# Candida albicans Polyamine acetyltransferase (orf19.7269)

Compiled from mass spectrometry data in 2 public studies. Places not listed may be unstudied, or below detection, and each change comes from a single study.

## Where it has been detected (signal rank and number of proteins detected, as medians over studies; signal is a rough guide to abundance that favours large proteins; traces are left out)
- cultured cells | rank 290 of 3300 (1 study)
- bone marrow-derived macrophages (Mus musculus with Candida albicans) | rank 2500 of 9300 (1 study)

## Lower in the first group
- Candida albicans SC5314 cells; Spider medium vs YNB minimal medium: 2.1x (n=4)